Title: DNA-binding transcriptional dual regulator (fnrA) in Pseudomonas putida

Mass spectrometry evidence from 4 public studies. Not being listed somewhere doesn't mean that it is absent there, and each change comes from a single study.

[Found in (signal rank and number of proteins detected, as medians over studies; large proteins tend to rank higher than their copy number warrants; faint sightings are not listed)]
- cultured cells	#980 of 2600 (4 studies, 810 to 1800)

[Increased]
- Pseudomonas putida KT2440 cells in early exponential growth | 30 mM NaF vs no NaF in PP_3125 deletion | 1.7x (n=3)

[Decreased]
- Pseudomonas putida KT2440 CRISPRi strains engineered for isoprenol production | CRISPRi PP_0368+PP_0437 vs control strain | 1.6x (n=3)
- Pseudomonas putida KT2440 CRISPRi strains engineered for isoprenol production | CRISPRi PP_0368+PP_0751+PP_0813 vs control strain | 1.5x (n=3)
- Pseudomonas putida KT2440 CRISPRi strains engineered for isoprenol production | CRISPRi PP_0812+PP_0813+PP_0814 vs control strain | 1.6x (n=3)